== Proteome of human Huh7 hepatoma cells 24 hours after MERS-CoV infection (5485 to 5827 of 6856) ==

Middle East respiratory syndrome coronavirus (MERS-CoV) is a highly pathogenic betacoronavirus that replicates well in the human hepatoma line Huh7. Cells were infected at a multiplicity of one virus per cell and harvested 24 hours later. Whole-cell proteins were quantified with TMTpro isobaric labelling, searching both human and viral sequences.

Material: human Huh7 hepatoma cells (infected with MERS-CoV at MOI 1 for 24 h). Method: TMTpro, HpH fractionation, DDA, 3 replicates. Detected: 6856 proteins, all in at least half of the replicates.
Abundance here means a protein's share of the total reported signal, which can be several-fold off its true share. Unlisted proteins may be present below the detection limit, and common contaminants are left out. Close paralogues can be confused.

UBAC1 (Ubiquitin-associated domain-containing protein 1): 11 ppm; VMA21 (Vacuolar ATPase assembly integral membrane protein VMA21): 11 ppm; TFPI (Tissue factor pathway inhibitor): 11 ppm; SLC25A32 (Solute carrier family 25 member 32): 11 ppm; MFSD1 (Lysosomal dipeptide transporter MFSD1): 11 ppm; SIRT1 (NAD-dependent protein deacetylase sirtuin-1): 11 ppm; RABIF (Guanine nucleotide exchange factor MSS4): 11 ppm; DENND1A (DENN domain-containing protein 1A): 11 ppm; RPUSD4 (Pseudouridylate synthase RPUSD4, mitochondrial): 11 ppm; MCAM (Cell surface glycoprotein MUC18): 11 ppm; PATZ1 (POZ-, AT hook-, and zinc finger-containing protein 1): 11 ppm; FZD5 (Frizzled-5): 11 ppm; NUF2 (Kinetochore protein Nuf2): 11 ppm; SLC13A5 (Na(+)/citrate cotransporter): 11 ppm.
KSR1 (Kinase suppressor of Ras 1): 11 ppm; IVNS1ABP (Influenza virus NS1A-binding protein): 11 ppm; ZNF737 (Zinc finger protein 737): 10 ppm; PUM2 (Pumilio homolog 2): 10 ppm; SEC16B (Protein transport protein Sec16B): 10 ppm; MKRN3 (E3 ubiquitin-protein ligase makorin-3): 10 ppm; ZNF668 (Zinc finger protein 668): 10 ppm; TAB3 (TGF-beta-activated kinase 1 and MAP3K7-binding protein 3): 10 ppm; RUNDC1 (RUN domain-containing protein 1): 10 ppm; PAG1 (Phosphoprotein associated with glycosphingolipid-enriched microdomains 1): 10 ppm; CEP250 (Centrosome-associated protein CEP250): 10 ppm; PGAP4 (GPI-N-acetylgalactosamine transferase PGAP4): 10 ppm; TP53 (Cellular tumor antigen p53): 10 ppm; PLAAT3 (Phospholipase A and acyltransferase 3): 10 ppm.
FEZ2 (Fasciculation and elongation protein zeta-2): 10 ppm; GYG2 (Glycogenin-2): 10 ppm; STRN (Striatin): 10 ppm; GPN1 (GPN-loop GTPase 1): 10 ppm; PAQR9 (Membrane progestin receptor epsilon): 10 ppm; SERPINA5 (Plasma serine protease inhibitor): 10 ppm; RALGAPA1 (Ral GTPase-activating protein subunit alpha-1): 10 ppm; SAMD1 (Sterile alpha motif domain-containing protein 1): 10 ppm; LRG1 (Leucine-rich alpha-2-glycoprotein): 10 ppm; GABPB1 (GA-binding protein subunit beta-1): 10 ppm; CYP3A5 (Cytochrome P450 3A5): 10 ppm; PHF1 (PHD finger protein 1): 10 ppm; NME7 (Nucleoside diphosphate kinase homolog 7): 10 ppm; ITM2C (Integral membrane protein 2C): 10 ppm.
SNX11 (Sorting nexin-11): 10 ppm; AIG1 (Androgen-induced gene 1 protein): 10 ppm; PAN2 (PAN2-PAN3 deadenylation complex catalytic subunit PAN2): 10 ppm; RFT1 (Man(5)GlcNAc(2)-PP-dolichol translocation protein RFT1): 10 ppm; NAA40 (N-alpha-acetyltransferase 40): 10 ppm; OSBPL10 (Oxysterol-binding protein-related protein 10): 10 ppm; STK38 (Serine/threonine-protein kinase 38): 10 ppm; SELENOH (Selenoprotein H): 10 ppm; CENPM (Centromere protein M): 10 ppm; NOTCH2 (Neurogenic locus notch homolog protein 2): 10 ppm; SLC52A2 (Solute carrier family 52, riboflavin transporter, member 2): 10 ppm; VEZF1 (Vascular endothelial zinc finger 1): 10 ppm; STK39 (STE20/SPS1-related proline-alanine-rich protein kinase): 10 ppm; ZHX3 (Zinc fingers and homeoboxes protein 3): 10 ppm.
TSPAN14 (Tetraspanin-14): 10 ppm; NUDT6 (Nucleoside diphosphate-linked moiety X motif 6): 10 ppm; KDM2B (Lysine-specific demethylase 2B): 10 ppm; LMBR1 (Limb region 1 protein homolog): 10 ppm; USP33 (Ubiquitin carboxyl-terminal hydrolase 33): 10 ppm; ERI3 (ERI1 exoribonuclease 3): 10 ppm; FOXP4 (Forkhead box protein P4): 10 ppm; MEF2D (Myocyte-specific enhancer factor 2D): 10 ppm; TMLHE (Trimethyllysine dioxygenase, mitochondrial): 10 ppm; CDK5RAP2 (CDK5 regulatory subunit-associated protein 2): 10 ppm; SLC30A6 (Zinc transporter 6): 10 ppm; NAAA (N-acylethanolamine-hydrolyzing acid amidase): 10 ppm; TRAPPC1 (Trafficking protein particle complex subunit 1): 10 ppm; ZNF593 (Zinc finger protein 593): 10 ppm.
CEP350 (Centrosome-associated protein 350): 10 ppm; RAB6D (Ras-related protein Rab-6D): 10 ppm; USP25 (Ubiquitin carboxyl-terminal hydrolase 25): 10 ppm; GTPBP8 (GTP-binding protein 8): 10 ppm; LAMB2 (Laminin subunit beta-2): 10 ppm; TINF2 (TERF1-interacting nuclear factor 2): 10 ppm; SLC7A11 (Cystine/glutamate transporter): 10 ppm; IL6ST (Interleukin-6 receptor subunit beta): 10 ppm; SMC6 (Structural maintenance of chromosomes protein 6): 10 ppm; ZFP36L2 (mRNA decay activator protein ZFP36L2): 10 ppm; SARAF (Store-operated calcium entry-associated regulatory factor): 10 ppm; ALKBH4 (Alpha-ketoglutarate-dependent dioxygenase alkB homolog 4): 10 ppm; SOX13 (Transcription factor SOX-13): 9.9 ppm; SH2B1 (SH2B adapter protein 1): 9.9 ppm.
ACTR5 (Actin-related protein 5): 9.9 ppm; SPDL1 (Protein Spindly): 9.9 ppm; TMBIM6 (Bax inhibitor 1): 9.9 ppm; STARD7 (StAR-related lipid transfer protein 7, mitochondrial): 9.9 ppm; PARG (Poly(ADP-ribose) glycohydrolase): 9.9 ppm; CCDC97 (Coiled-coil domain-containing protein 97): 9.9 ppm; FAM76B (Protein FAM76B): 9.8 ppm; SAMD4B (Protein Smaug homolog 2): 9.8 ppm; TRIM5 (Tripartite motif-containing protein 5): 9.8 ppm; DOCK8 (Dedicator of cytokinesis protein 8): 9.8 ppm; PNPLA3 (1-acylglycerol-3-phosphate O-acyltransferase PNPLA3): 9.8 ppm; RAD51AP1 (RAD51-associated protein 1): 9.8 ppm; NAGS (N-acetylglutamate synthase, mitochondrial): 9.8 ppm; NUFIP1 (FMR1-interacting protein NUFIP1): 9.8 ppm.
KCMF1 (E3 ubiquitin-protein ligase KCMF1): 9.8 ppm; GIGYF1 (GRB10-interacting GYF protein 1): 9.8 ppm; FURIN (Furin): 9.7 ppm; PACC1 (Proton-activated chloride channel): 9.7 ppm; DYRK1A (Dual specificity tyrosine-phosphorylation-regulated kinase 1A): 9.7 ppm; SNCA (Alpha-synuclein): 9.7 ppm; HDAC7 (Histone deacetylase 7): 9.7 ppm; BNIP3L (BCL2/adenovirus E1B 19 kDa protein-interacting protein 3-like): 9.7 ppm; MYCBP (c-Myc-binding protein): 9.7 ppm; FHOD1 (FH1/FH2 domain-containing protein 1): 9.7 ppm; DNPH1 (5-hydroxymethyl-dUMP N-hydrolase): 9.7 ppm; TUFT1 (Tuftelin): 9.7 ppm; LMTK2 (Serine/threonine-protein kinase LMTK2): 9.7 ppm; TMPPE (Transmembrane protein with metallophosphoesterase domain): 9.7 ppm.
GATC (Glutamyl-tRNA(Gln) amidotransferase subunit C, mitochondrial): 9.7 ppm; SLC35E1 (Solute carrier family 35 member E1): 9.7 ppm; ARL5B (ADP-ribosylation factor-like protein 5B): 9.6 ppm; DMAC2 (Distal membrane-arm assembly complex protein 2): 9.6 ppm; LGALSL (Galectin-related protein): 9.6 ppm; PARP14 (Protein mono-ADP-ribosyltransferase PARP14): 9.6 ppm; HINT3 (Adenosine 5'-monophosphoramidase HINT3): 9.6 ppm; BCOR (BCL-6 corepressor): 9.6 ppm; HSD17B8 ((3R)-3-hydroxyacyl-CoA dehydrogenase): 9.6 ppm; HIRIP3 (HIRA-interacting protein 3): 9.6 ppm; CNNM4 (Metal transporter CNNM4): 9.6 ppm; STEAP1B (STEAP family member 1B): 9.6 ppm; MFSD4B (Sodium-dependent glucose transporter 1): 9.6 ppm; SP3 (Transcription factor Sp3): 9.6 ppm.
CNTNAP1 (Contactin-associated protein 1): 9.6 ppm; NR2C2 (Nuclear receptor subfamily 2 group C member 2): 9.5 ppm; ALG14 (UDP-N-acetylglucosamine transferase subunit ALG14): 9.5 ppm; STX10 (Syntaxin-10): 9.5 ppm; RAB11A (Ras-related protein Rab-11A): 9.5 ppm; FBXO38 (F-box only protein 38): 9.5 ppm; RNF31 (E3 ubiquitin-protein ligase RNF31): 9.5 ppm; ARHGEF12 (Rho guanine nucleotide exchange factor 12): 9.5 ppm; TAF9B (Transcription initiation factor TFIID subunit 9B): 9.5 ppm; LPCAT4 (Lysophospholipid acyltransferase LPCAT4): 9.5 ppm; YIF1A (Protein YIF1A): 9.5 ppm; RAB17 (Ras-related protein Rab-17): 9.5 ppm; CCNDBP1 (Cyclin-D1-binding protein 1): 9.5 ppm; ZFPL1 (Zinc finger protein-like 1): 9.5 ppm.
PALM3 (Paralemmin-3): 9.5 ppm; CETN3 (Centrin-3): 9.5 ppm; INHBE (Inhibin beta E chain): 9.4 ppm; TLCD1 (TLC domain-containing protein 1): 9.4 ppm; OTC (Ornithine transcarbamylase, mitochondrial): 9.4 ppm; ALKBH7 (Alpha-ketoglutarate-dependent dioxygenase alkB homolog 7, mitochondrial): 9.4 ppm; ZBTB8OS (Protein archease): 9.4 ppm; CLDN1 (Claudin-1): 9.4 ppm; PPP3CC (Serine/threonine-protein phosphatase 2B catalytic subunit gamma isoform): 9.4 ppm; ADGRA3 (Adhesion G protein-coupled receptor A3): 9.4 ppm; CHML (Rab proteins geranylgeranyltransferase component A 2): 9.4 ppm; TMEM128 (Transmembrane protein 128): 9.3 ppm; ZFP91 (E3 ubiquitin-protein ligase ZFP91): 9.3 ppm; SVIP (Small VCP/p97-interacting protein): 9.3 ppm.
SH3GLB2 (Endophilin-B2): 9.3 ppm; TRIM2 (Tripartite motif-containing protein 2): 9.3 ppm; MOB4 (MOB-like protein phocein): 9.3 ppm; MIEN1 (Migration and invasion enhancer 1): 9.3 ppm; SLC39A10 (Zinc transporter ZIP10): 9.3 ppm; CRLF1 (Cytokine receptor-like factor 1): 9.3 ppm; GFER (FAD-linked sulfhydryl oxidase ALR): 9.3 ppm; TRADD (Tumor necrosis factor receptor type 1-associated DEATH domain protein): 9.3 ppm; ISG20 (Interferon-stimulated gene 20 kDa protein): 9.3 ppm; SLC25A14 (Brain mitochondrial carrier protein 1): 9.3 ppm; HYCC1 (Hyccin): 9.3 ppm; DOT1L (Histone-lysine N-methyltransferase, H3 lysine-79 specific): 9.2 ppm; NOPCHAP1 (NOP protein chaperone 1): 9.2 ppm; MZT2B (Mitotic-spindle organizing protein 2B): 9.2 ppm.
AGO2 (Protein argonaute-2): 9.2 ppm; C6orf89 (Bombesin receptor-activated protein C6orf89): 9.2 ppm; PLTP (Phospholipid transfer protein): 9.2 ppm; KCTD5 (BTB/POZ domain-containing protein KCTD5): 9.2 ppm; PAPOLG (Poly(A) polymerase gamma): 9.2 ppm; SEC61A2 (Protein transport protein Sec61 subunit alpha isoform 2): 9.2 ppm; GZF1 (GDNF-inducible zinc finger protein 1): 9.2 ppm; UGT2B4 (UDP-glucuronosyltransferase 2B4): 9.2 ppm; LSM3 (U6 snRNA-associated Sm-like protein LSm3): 9.2 ppm; POMT2 (Protein O-mannosyl-transferase 2): 9.1 ppm; HOMER1 (Homer protein homolog 1): 9.1 ppm; C1RL (Complement C1r subcomponent-like protein): 9.1 ppm; VTI1A (Vesicle transport through interaction with t-SNAREs homolog 1A): 9.1 ppm; ZNF691 (Zinc finger protein 691): 9.1 ppm.
NEK3 (Serine/threonine-protein kinase Nek3): 9.1 ppm; CSNK1D (Casein kinase I isoform delta): 9.1 ppm; OPLAH (5-oxoprolinase): 9.1 ppm; EHBP1L1 (EH domain-binding protein 1-like protein 1): 9 ppm; PDCD2L (Programmed cell death protein 2-like): 9 ppm; LRRC8C (Volume-regulated anion channel subunit LRRC8C): 9 ppm; GATA4 (Transcription factor GATA-4): 9 ppm; PPP2R2D (Serine/threonine-protein phosphatase 2A 55 kDa regulatory subunit B delta isoform): 9 ppm; MFSD9 (Major facilitator superfamily domain-containing protein 9): 9 ppm; USP30 (Ubiquitin carboxyl-terminal hydrolase 30): 9 ppm; MAFF (Transcription factor MafF): 9 ppm; FAM111A (Serine protease FAM111A): 9 ppm; PIK3CB (Phosphatidylinositol 4,5-bisphosphate 3-kinase catalytic subunit beta isoform): 9 ppm; SLC39A11 (Zinc transporter ZIP11): 9 ppm.
ATG13 (Autophagy-related protein 13): 9 ppm; ATOX1 (Copper transport protein ATOX1): 9 ppm; SNAPIN (SNARE-associated protein Snapin): 9 ppm; SLC12A6 (Solute carrier family 12 member 6): 9 ppm; SMARCD3 (SWI/SNF-related matrix-associated actin-dependent regulator of chromatin subfamily D member 3): 8.9 ppm; PRPF38A (Pre-mRNA-splicing factor 38A): 8.9 ppm; UBE2J2 (Ubiquitin-conjugating enzyme E2 J2): 8.9 ppm; MED25 (Mediator of RNA polymerase II transcription subunit 25): 8.9 ppm; NSUN6 (tRNA (cytosine(72)-C(5))-methyltransferase NSUN6): 8.9 ppm; TAX1BP1 (Tax1-binding protein 1): 8.9 ppm; MTNAP1 (Mitochondrial nucleoid-associated protein 1): 8.9 ppm; ZFP36L1 (mRNA decay activator protein ZFP36L1): 8.9 ppm; RPIA (Ribose-5-phosphate isomerase): 8.9 ppm; WASHC2A (WASH complex subunit 2A): 8.9 ppm.
PDGFRB (Platelet-derived growth factor receptor beta): 8.9 ppm; PHF2 (Lysine-specific demethylase PHF2): 8.8 ppm; FUT6 (4-galactosyl-N-acetylglucosaminide 3-alpha-L-fucosyltransferase FUT6): 8.8 ppm; RGS10 (Regulator of G-protein signaling 10): 8.8 ppm; TAF10 (Transcription initiation factor TFIID subunit 10): 8.8 ppm; RNFT1 (E3 ubiquitin-protein ligase RNFT1): 8.8 ppm; SLC16A10 (Monocarboxylate transporter 10): 8.8 ppm; TTF1 (Transcription termination factor 1): 8.8 ppm; WDR76 (WD repeat-containing protein 76): 8.8 ppm; RWDD4 (RWD domain-containing protein 4): 8.8 ppm; AIRIM (AFG2-interacting ribosome maturation factor): 8.8 ppm; METTL1 (tRNA (guanine-N(7)-)-methyltransferase): 8.8 ppm; WBP4 (WW domain-binding protein 4): 8.8 ppm; ADNP2 (Activity-dependent neuroprotector homeobox protein 2): 8.8 ppm.
JADE3 (Protein Jade-3): 8.7 ppm; TRAPPC8 (Trafficking protein particle complex subunit 8): 8.7 ppm; TBC1D25 (TBC1 domain family member 25): 8.7 ppm; TMEM260 (Protein O-mannosyl-transferase TMEM260): 8.7 ppm; TSC22D2 (TSC22 domain family protein 2): 8.7 ppm; GPRIN3 (G protein-regulated inducer of neurite outgrowth 3): 8.7 ppm; PPL (Periplakin): 8.7 ppm; FBXO11 (F-box only protein 11): 8.7 ppm; PEAK1 (Inactive tyrosine-protein kinase PEAK1): 8.7 ppm; GCA (Grancalcin): 8.7 ppm; ASF1A (Histone chaperone ASF1A): 8.7 ppm; MTRF1L (Peptide chain release factor 1-like, mitochondrial): 8.7 ppm; CASTOR2 (Cytosolic arginine sensor for mTORC1 subunit 2): 8.7 ppm; PRDM10 (PR domain zinc finger protein 10): 8.7 ppm.
EXT2 (Exostosin-2): 8.7 ppm; HEATR6 (HEAT repeat-containing protein 6): 8.7 ppm; MARF1 (Meiosis regulator and mRNA stability factor 1): 8.7 ppm; RILPL1 (RILP-like protein 1): 8.7 ppm; ACYP1 (Acylphosphatase-1): 8.7 ppm; DCAF6 (DDB1- and CUL4-associated factor 6): 8.6 ppm; MRPL54 (Large ribosomal subunit protein mL54): 8.6 ppm; IL17RA (Interleukin-17 receptor A): 8.6 ppm; CEPT1 (Choline/ethanolaminephosphotransferase 1): 8.6 ppm; AP4S1 (AP-4 complex subunit sigma-1): 8.6 ppm; NXT1 (NTF2-related export protein 1): 8.6 ppm; SHANK2 (SH3 and multiple ankyrin repeat domains protein 2): 8.6 ppm; BOD1 (Biorientation of chromosomes in cell division protein 1): 8.6 ppm; DNMBP (Dynamin-binding protein): 8.6 ppm.
MALT1 (Mucosa-associated lymphoid tissue lymphoma translocation protein 1): 8.6 ppm; MYH11 (Myosin-11): 8.6 ppm; PPP1CB (Serine/threonine-protein phosphatase PP1-beta catalytic subunit): 8.5 ppm; MERTK (Tyrosine-protein kinase Mer): 8.5 ppm; TUT1 (Speckle targeted PIP5K1A-regulated poly(A) polymerase): 8.5 ppm; TNRC18 (Trinucleotide repeat-containing gene 18 protein): 8.5 ppm; GPX8 (Probable glutathione peroxidase 8): 8.5 ppm; PGAP1 (GPI inositol-deacylase): 8.5 ppm; RNF149 (E3 ubiquitin-protein ligase RNF149): 8.5 ppm; HRAS (GTPase HRas): 8.5 ppm; KIF18A (Kinesin-like protein KIF18A): 8.5 ppm; SLC19A2 (Thiamine transporter 1): 8.5 ppm; HSP90AB4P (Putative heat shock protein HSP 90-beta 4): 8.5 ppm; SLC6A14 (Sodium- and chloride-dependent neutral and basic amino acid transporter B(0+)): 8.5 ppm.
ARFGEF3 (Brefeldin A-inhibited guanine nucleotide-exchange protein 3): 8.5 ppm; ETV6 (Transcription factor ETV6): 8.4 ppm; DNM3 (Dynamin-3): 8.4 ppm; CNNM2 (Metal transporter CNNM2): 8.4 ppm; MAPK7 (Mitogen-activated protein kinase 7): 8.4 ppm; NHEJ1 (Non-homologous end-joining factor 1): 8.4 ppm; DKK1 (Dickkopf-related protein 1): 8.4 ppm; NBR1 (Next to BRCA1 gene 1 protein): 8.4 ppm; UBE2R2 (Ubiquitin-conjugating enzyme E2 R2): 8.4 ppm; CFAP410 (Cilia- and flagella-associated protein 410): 8.4 ppm; GINS2 (DNA replication complex GINS protein PSF2): 8.4 ppm; GLTPD2 (Glycolipid transfer protein domain-containing protein 2): 8.4 ppm; MFSD5 (Molybdate-anion transporter): 8.4 ppm; POP4 (Ribonuclease P protein subunit p29): 8.4 ppm.
GPHN (Gephyrin): 8.4 ppm; TTC7A (Tetratricopeptide repeat protein 7A): 8.4 ppm; ABHD5 (1-acylglycerol-3-phosphate O-acyltransferase ABHD5): 8.4 ppm; MOCS1 (Molybdenum cofactor biosynthesis protein 1): 8.3 ppm; SLC9A1 (Sodium/hydrogen exchanger 1): 8.3 ppm; ASF1B (Histone chaperone ASF1B): 8.3 ppm; ADISSP (Adipose-secreted signaling protein): 8.3 ppm; MICAL1 ([F-actin]-monooxygenase MICAL1): 8.3 ppm; GDF15 (Growth/differentiation factor 15): 8.3 ppm; SORL1 (Sortilin-related receptor): 8.3 ppm; ERCC1 (DNA excision repair protein ERCC-1): 8.3 ppm; BANP (Protein BANP): 8.3 ppm; MBTD1 (MBT domain-containing protein 1): 8.3 ppm; TYRO3 (Tyrosine-protein kinase receptor TYRO3): 8.3 ppm.
ZFYVE9 (Zinc finger FYVE domain-containing protein 9): 8.3 ppm; TYK2 (Non-receptor tyrosine-protein kinase TYK2): 8.2 ppm; MED22 (Mediator of RNA polymerase II transcription subunit 22): 8.2 ppm; ELMO1 (Engulfment and cell motility protein 1): 8.2 ppm; ABL2 (Tyrosine-protein kinase ABL2): 8.2 ppm; SLC23A2 (Solute carrier family 23 member 2): 8.2 ppm; TRIM41 (E3 ubiquitin-protein ligase TRIM41): 8.2 ppm; AP4B1 (AP-4 complex subunit beta-1): 8.2 ppm; PIMREG (Protein PIMREG): 8.2 ppm; CEBPG (CCAAT/enhancer-binding protein gamma): 8.2 ppm; DYM (Dymeclin): 8.2 ppm; HERPUD1 (Homocysteine-responsive endoplasmic reticulum-resident ubiquitin-like domain member 1 protein): 8.2 ppm; GALNS (N-acetylgalactosamine-6-sulfatase): 8.2 ppm; NFX1 (Transcriptional repressor NF-X1): 8.1 ppm.
HAX1 (HCLS1-associated protein X-1): 8.1 ppm; PPIC (Peptidyl-prolyl cis-trans isomerase C): 8.1 ppm; N4BP1 (NEDD4-binding protein 1): 8.1 ppm; AZI2 (5-azacytidine-induced protein 2): 8.1 ppm; SLC35B3 (Adenosine 3'-phospho 5'-phosphosulfate transporter 2): 8.1 ppm; SERPINI1 (Neuroserpin): 8.1 ppm; CCNC (Cyclin-C): 8.1 ppm; HPS3 (BLOC-2 complex member HPS3): 8.1 ppm; MISP (Mitotic interactor and substrate of PLK1): 8.1 ppm; PIK3C2B (Phosphatidylinositol 4-phosphate 3-kinase C2 domain-containing subunit beta): 8.1 ppm; CCDC186 (Coiled-coil domain-containing protein 186): 8.1 ppm; NR6A1 (Nuclear receptor subfamily 6 group A member 1): 8 ppm; IFRD1 (Interferon-related developmental regulator 1): 8 ppm; POMGNT1 (Protein O-linked-mannose beta-1,2-N-acetylglucosaminyltransferase 1): 8 ppm.
LRRC41 (Leucine-rich repeat-containing protein 41): 8 ppm; CLCN5 (H(+)/Cl(-) exchange transporter 5): 8 ppm; RPS6KB1 (Ribosomal protein S6 kinase beta-1): 8 ppm; BCL9L (B-cell CLL/lymphoma 9-like protein): 8 ppm; EVI5 (Ecotropic viral integration site 5 protein homolog): 8 ppm; FBXO6 (F-box only protein 6): 8 ppm; POLR3H (DNA-directed RNA polymerase III subunit RPC8): 8 ppm; MTMR10 (Myotubularin-related protein 10): 8 ppm; PPP3CB (Serine/threonine-protein phosphatase 2B catalytic subunit beta isoform): 8 ppm; KIAA0930 (Uncharacterized protein KIAA0930): 8 ppm; USP28 (Ubiquitin carboxyl-terminal hydrolase 28): 8 ppm; DCBLD1 (Discoidin, CUB and LCCL domain-containing protein 1): 8 ppm; TAMM41 (Phosphatidate cytidylyltransferase, mitochondrial): 8 ppm; C18orf32 (UPF0729 protein C18orf32): 7.9 ppm.
OGFOD2 (2-oxoglutarate and iron-dependent oxygenase domain-containing protein 2): 7.9 ppm; GLT8D1 (Glycosyltransferase 8 domain-containing protein 1): 7.9 ppm; EDRF1 (Erythroid differentiation-related factor 1): 7.9 ppm; ZNF652 (Zinc finger protein 652): 7.9 ppm; PIK3CA (Phosphatidylinositol 4,5-bisphosphate 3-kinase catalytic subunit alpha isoform): 7.9 ppm; LSM1 (U6 snRNA-associated Sm-like protein LSm1): 7.9 ppm; ARHGAP19 (Rho GTPase-activating protein 19): 7.9 ppm.